## Mus musculus Amn (Protein amnionless)

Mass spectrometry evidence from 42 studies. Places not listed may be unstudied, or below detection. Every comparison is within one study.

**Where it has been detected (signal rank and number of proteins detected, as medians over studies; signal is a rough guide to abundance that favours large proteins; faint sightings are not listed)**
- kidney tubules; rank 1100 of 6100 (2 studies)
- urine; rank 400 of 640 (1 study)
- embryo; rank 1300 of 5700 (1 study)
- kidney; rank 1500 of 5100 (23 studies, middle half 1500 to 1800)
- kidney cortex; rank 990 of 1700 (1 study)
- glomerulus; rank 2100 of 6100 (3 studies, 2100 to 2400)
- ileum; rank 3100 of 6100 (1 study)
- small intestine epithelium; rank 3300 of 4900 (1 study)
- head; rank 3900 of 5800 (1 study)
- liver; rank 5300 of 9600 (2 studies, 4200 to 6400)
- glomeruli; rank 6400 of 9700 (1 study)

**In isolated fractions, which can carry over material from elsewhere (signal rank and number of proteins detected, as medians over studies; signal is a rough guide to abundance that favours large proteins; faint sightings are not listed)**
- kidney, nuclear extract; rank 590 of 7200 (1 study)
- kidney, extracted fraction; rank 500 of 2300 (1 study)
- kidney, integral membranes; rank 480 of 1700 (1 study)

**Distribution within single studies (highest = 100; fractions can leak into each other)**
- kidney 100
- kidney 100, liver 25, brain 16
- kidney 100, small intestine 12

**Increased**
- mTOR inhibitor (5 days) vs normal E4.5, in single pre-implantation mouse embryos: 5.6x (n=4)
- 2iL to serum/LIF for 7 days vs 2iL, in mouse E14Tg2a embryonic stem cells: quantified only in SL day 7 (n=3)
- Foxn1 overexpression vs GFP control, both in normoxia, in cultured mouse keratinocytes co-cultured with dermal fibroblasts: 3.6x
- Foxn1 overexpression vs GFP control, both in hypoxia, in cultured mouse keratinocytes co-cultured with dermal fibroblasts: 4.7x

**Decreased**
- FOXO inhibitor vs none, both under mTOR inhibitor for 2 days, in single pre-implantation mouse embryos: 3.6x (n=5)
- FOXO inhibitor vs none, both under mTOR inhibitor for 5 days, in single pre-implantation mouse embryos: 22x (n=4)
- CPT1 inhibitor vs none, both under mTOR inhibitor for 5 days, in single pre-implantation mouse embryos: 6.9x (n=4)
- FOXO inhibitor vs none, both with L-carnitine under mTOR inhibitor for 2 days, in single pre-implantation mouse embryos: 7.6x (n=4)
- FOXO inhibitor vs none, both with L-carnitine under mTOR inhibitor for 5 days, in single pre-implantation mouse embryos: 34x (n=5)
- proximal tubule megalin deletion vs Cre-negative control, before cardiac arrest and CPR, in 24 h urine collections from adult LRP2(fl/fl);apoE-Cre mice: 7.5x (n=2)

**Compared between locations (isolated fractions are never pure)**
- kidney vs brain, in Mus musculus: 6x higher (n=2)
- kidney vs liver, ZT4, in Mus musculus nuclear extract: quantified only in Kidney ZT4 (n=3)
- kidney vs liver, ZT7, in Mus musculus nuclear extract: quantified only in Kidney ZT7 (n=3)
- kidney vs liver, ZT10, in Mus musculus nuclear extract: quantified only in Kidney ZT10 (n=3)
- lung vs kidney, in Mus musculus: quantified only in kidney (n=3)
- lung vs liver, in Mus musculus membranes: 240x lower (n=3)